# Equus caballus hypoxia inducible factor 1, alpha subunit inhibitor (HIF1AN)

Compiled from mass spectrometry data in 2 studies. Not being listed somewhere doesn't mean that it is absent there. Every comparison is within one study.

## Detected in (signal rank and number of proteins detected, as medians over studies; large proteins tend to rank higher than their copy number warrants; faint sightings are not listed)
- right ventricle: no. 2000 of 4600 (1 study)
- right atrium: no. 1800 of 3900 (2 studies)
- left atrium: no. 1800 of 3800 (2 studies, 1800 to 1900)
- left ventricle: no. 1800 of 3600 (2 studies, 1600 to 2000)